Title: Homo sapiens PCYT1B (Choline-phosphate cytidylyltransferase B)

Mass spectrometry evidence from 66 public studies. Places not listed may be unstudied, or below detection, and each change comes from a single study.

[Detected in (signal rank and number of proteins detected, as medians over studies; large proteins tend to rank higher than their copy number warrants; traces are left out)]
aortic smooth muscle cells [#1300 of 5300 (1 study)]
sperm [#2200 of 6800 (2 studies, 1700 to 2700)]
fibroblasts (Homo sapiens with Human betaherpesvirus 5) [#2300 of 6900 (1 study)]
NT2-D1 cells [#1900 of 4800 (1 study)]
cortical organoids [#2100 of 5400 (2 studies, 1600 to 2500)]
iPSC-derived podocytes [#1700 of 3400 (1 study)]
medulloblastoma [#2700 of 7200 (1 study)]
pluripotent stem cells [#2500 of 5600 (1 study)]
iPS cells [#2900 of 7100 (2 studies, 2800 to 2900)]
embryoid bodies [#2900 of 7200 (1 study)]
stem cell-derived cerebral organoids [#2700 of 5600 (1 study)]
colorectal cancer organoid cells [#2000 of 3000 (1 study)]
embryonic stem cells [#3100 of 7200 (5 studies, 2700 to 3900)]
Mast97 cells [#3500 of 8700 (1 study)]
HFFF-TERT fibroblasts (Homo sapiens with human cytomegalovirus) [#3000 of 5800 (1 study)]
MAST109 cells [#3800 of 8700 (1 study)]
iPSC-derived midbrain dopaminergic neurons [#3400 of 6800 (2 studies, 2700 to 4100)]
iPSC-derived cardiomyocyte differentiation culture [#2700 of 4400 (1 study)]
induced pluripotent stem cells [#3700 of 7800 (11 studies, middle half 2300 to 4000)]
blood platelets [#2700 of 4100 (1 study)]
fibroblasts [#3600 of 6800 (1 study)]
iPSC-derived neurons [#3600 of 6900 (5 studies, 2500 to 5300)]
HFFF-TERT fibroblasts (Homo sapiens with Human betaherpesvirus 5) [#4000 of 7800 (1 study)]
MCF-7 cells [#4000 of 7400 (1 study)]
SH-SY5Y cells [#4500 of 9400 (3 studies, 4200 to 5800)]
BT-549 cells [#4100 of 7500 (1 study)]
T-ALL cells [#4100 of 7500 (1 study)]
prefrontal cortex [#4400 of 8500 (1 study)]
cerebral organoids [#3600 of 5400 (1 study)]
DAOY cells [#4200 of 7000 (1 study)]
KCNR cells [#4800 of 8700 (1 study)]
iPSC-derived cardiomyocytes [#4800 of 8600 (2 studies, 3400 to 6300)]
iPSC-derived neural cells [#4800 of 8300 (1 study)]
THP-1 macrophages [#4500 of 7100 (1 study)]
THP-1 macrophages (Homo sapiens with Vaccinia virus) [#4700 of 7200 (1 study)]
foreskin fibroblasts [#6100 of 8800 (1 study)]

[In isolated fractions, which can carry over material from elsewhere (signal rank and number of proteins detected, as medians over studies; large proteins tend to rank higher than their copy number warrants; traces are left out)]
K562 cells, lysosomes [#810 of 3700 (1 study)]

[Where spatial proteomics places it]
cytosol [NCI-H727 cells]

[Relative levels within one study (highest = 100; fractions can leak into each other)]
induced pluripotent stem cells 100, embryoid bodies 72, foreskin fibroblasts 8
induced pluripotent stem cells 100, HT-29 cells 10, RKO cells 7
embryonic stem cells 100, embryoid bodies 51, foreskin fibroblasts 27
embryonic stem cells 100, embryoid bodies 29, foreskin fibroblasts 24
RPMI-8402 cells 100, BE-13 cells 57, MOLT-4 cells 52, P12-ICHIKAWA cells 50, down to 697 cells 5
SNU-387 cells 100, HuH-6 cells 59, HepG2 cells 56, PLC/PRF/5 cells 52, down to HLF cells 21
SNU-387 cells 100, PH5CH-LTm cells 61, Huh-6 cells 60, HepG2 cells 57, down to HLF cells 21
NOMO-1 cells 100, MOLM-16 cells 98, K562 cells 44
fractions of HEK293T cells: whole 100, microsomes 60, REEP5-positive ER membrane vesicles 56

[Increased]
CD34-positive hematopoietic stem cells from mobilized peripheral blood of healthy donors, expanded in vitro; 14 days on 3D PDMS scaffolds vs day 0: 2× (n=4)
human induced pluripotent stem cells 201B7 vs human dermal fibroblasts HDF1388 in culture; iPSC 201B7 vs parental dermal fibroblasts: quantified only in iPSC (n=3)
lysosomes isolated by Lyso-IP from human K562 CRISPRi cells (total lysosomal extract); MYLIP knockdown vs non-targeting control: 1.7× (n=3)
early-stage non-small cell lung cancer tumours; squamous cell carcinoma vs adenocarcinoma: 2.7× (n=32)
early-stage non-small cell lung cancer tumours; large cell neuroendocrine carcinoma vs adenocarcinoma: 2.4× (n=10)
human SH-SY5Y neuroblastoma cells; differentiation for 10 days vs undifferentiated, wild type: 1.7× (n=3)
intact dorsal forebrain-enriched telencephalic organoids grown from human H9 embryonic stem cells; day 60 vs day 40: 1.4× (n=3)

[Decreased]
human cerebral organoids derived from stem cells; day 43 vs day 0 of differentiation: 1.8× (n=4)
embryoid bodies differentiated from human hi12 iPSCs vs human hi12 induced pluripotent stem cells; embryoid bodies vs iPSCs: 1.4× (n=3)
embryoid bodies differentiated from human H9 embryonic stem cells vs human H9 embryonic stem cells; embryoid body differentiation vs undifferentiated stem cells: 2× (n=3)
embryoid bodies differentiated from human HS980 embryonic stem cells vs human HS980 embryonic stem cells; embryoid body differentiation vs undifferentiated stem cells: 3.5× (n=3)
induced hepatocytes differentiated from human iPSCs in culture vs human induced pluripotent stem cells; induced hepatocytes vs iPSCs, both control: quantified only in iPSC control (n=5)
human hiPSC-derived Ngn2-induced neurons vs human hiPSCs; Ngn2-induced neurons (18 days) vs hiPSCs: 10× (n=2)
H9 human embryonic stem cells differentiating into induced neurons by NGN2 induction; day 4 vs day 0 of neuronal differentiation: 1.5× (n=2)
H9 human embryonic stem cells differentiating into induced neurons by NGN2 induction; day 6 vs day 0 of neuronal differentiation: 1.7× (n=2)
H9 human embryonic stem cells differentiating into induced neurons by NGN2 induction; day 8 vs day 0 of neuronal differentiation: 1.5× (n=2)
H9 human embryonic stem cells differentiating into induced neurons by NGN2 induction; day 10 vs day 0 of neuronal differentiation: 1.7× (n=2)
H9 human embryonic stem cells differentiating into induced neurons by NGN2 induction; day 12 vs day 0 of neuronal differentiation: 1.7× (n=2)
human iPSC-derived cells carrying doxycycline-inducible NGN2, cultured feeder-free; day 7 of neuronal induction vs undifferentiated iPSCs: 2.3× (n=3)
human iPSC-derived cells carrying doxycycline-inducible NGN2, cultured feeder-free; day 14 of neuronal induction vs undifferentiated iPSCs: 2.3× (n=3)
human KOLF2.1J iPSCs differentiated into neurons in culture; day 3 of neuronal differentiation vs undifferentiated iPSCs: 1.6× (n=5)
human NGN3-inducible iPSC-derived neurons (NGN3m line) differentiated in culture; day 5 vs day 0 of doxycycline-induced NGN3 differentiation: 1.6× (n=3)
human Ff-I01 iPSCs differentiated into hepatocyte-like cells in 2D culture; day 21 of differentiation vs day 0 iPSCs: 3.9× (n=3)
lysosomes isolated by Lyso-IP from human K562 CRISPRi cells (total lysosomal extract); ATP6V1E1 knockdown vs non-targeting control: 1.6× (n=3)
human pluripotent stem cells differentiating into cerebral organoids; 4 days vs 0 min of differentiation: 1.5× (n=4)
human pluripotent stem cells differentiating into cerebral organoids; 8 days vs 0 min of differentiation: 1.9× (n=4)

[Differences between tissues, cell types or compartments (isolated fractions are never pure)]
cortical brain tissue of healthy adult humans; isolated cerebral vessels vs bulk cortical tissue: 2.3× higher (n=4)
Homo sapiens; fibroblasts vs iPSCs: 13× lower (n=3)
Homo sapiens; foreskin fibroblasts vs H9 embryonic stem cells: 3.7× lower (n=3)
Homo sapiens; foreskin fibroblasts vs HS980 embryonic stem cells: 4.1× lower (n=3)
human HEK293T cells expressing cleavable epitope-tagged REEP5; microsomes vs cell lysate: 1.7× lower (n=3)
Homo sapiens; HLE cells vs PH5CH hepatocytes: 1.6× lower (n=3)
Homo sapiens; HT-29 cells vs iPSCs: 9.9× lower (n=3)
Homo sapiens; RKO cells vs iPSCs: 14× lower (n=3)

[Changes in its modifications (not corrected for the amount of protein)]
S233 phosphorylation (Q9Y5K3): human HaCaT cells; 10% serum (10 min) vs untreated: 2.1× higher (n=4)
S233 phosphorylation (Q9Y5K3): human RPE1 epithelial cells; DYRK1B-SFB overexpression (doxycycline, 36 h) vs DYRK1B control line: 1.7× lower (n=2)
S233 phosphorylation (Q9Y5K3): human pluripotent stem cells differentiating into cerebral organoids; 4 days vs 0 min of differentiation: 1.6× lower (n=4)
S233 phosphorylation (Q9Y5K3): human pluripotent stem cells differentiating into cerebral organoids; 8 days vs 0 min of differentiation: 1.5× lower (n=4)
S315 phosphorylation (Q9Y5K3): human OVCAR5 ovarian cancer cells; cisplatin for 24 h vs untreated, V5 control cells: 1.8× lower (n=4)
S315 phosphorylation (Q9Y5K3): human OVCAR5 ovarian cancer cells; cisplatin for 24 h vs untreated, V5-CT45 cells: 2.3× lower (n=4)
S315 and/or S319 phosphorylation (Q9Y5K3): human iPSC-derived alveolar epithelial type 2 cells carrying doxycycline-inducible KRAS G12D; doxycycline-induced KRAS G12D vs vehicle: 1.4× lower (n=4)
S319 phosphorylation (Q9Y5K3): human pluripotent stem cells differentiating into cerebral organoids; 8 days vs 0 min of differentiation: 2.3× lower (n=4)
S323 phosphorylation (Q9Y5K3): human iPSC-derived alveolar epithelial type 2 cells carrying doxycycline-inducible KRAS G12D; doxycycline-induced KRAS G12D vs vehicle: 1.4× lower (n=4)
S323 phosphorylation (Q9Y5K3): human pluripotent stem cells differentiating into cerebral organoids; 8 days vs 0 min of differentiation: 1.9× lower (n=4)
S335 phosphorylation (Q9Y5K3): human ML-1 cells; 10% serum (10 min) vs untreated: 5.8× lower (n=4)
S362 phosphorylation (Q9Y5K3): human pluripotent stem cells differentiating into cerebral organoids; 4 days vs 0 min of differentiation: 1.6× lower (n=4)
S362 phosphorylation (Q9Y5K3): human pluripotent stem cells differentiating into cerebral organoids; 8 days vs 0 min of differentiation: 2× lower (n=4)
T345 phosphorylation (Q9Y5K3): human pluripotent stem cells differentiating into cerebral organoids; 8 days vs 0 min of differentiation: 2.9× lower (n=4)